## BT_4268 SusD homolog in Bacteroides thetaiotaomicron

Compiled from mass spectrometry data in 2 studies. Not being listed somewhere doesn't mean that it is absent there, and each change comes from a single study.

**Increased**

rokA (glucokinase) deletion vs wild type [whole cells of Bacteroides thetaiotaomicron VPI-5482]: 64-fold (n=5)
rokA deletion in ppGpp0 background vs ppGpp0 alone [whole cells of Bacteroides thetaiotaomicron VPI-5482]: 25-fold (n=6)

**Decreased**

glucose-6-phosphate dehydrogenase (BT1221) deletion vs wild type [outer membrane vesicles from cultures of Bacteroides thetaiotaomicron VPI-5482]: 34-fold (n=5)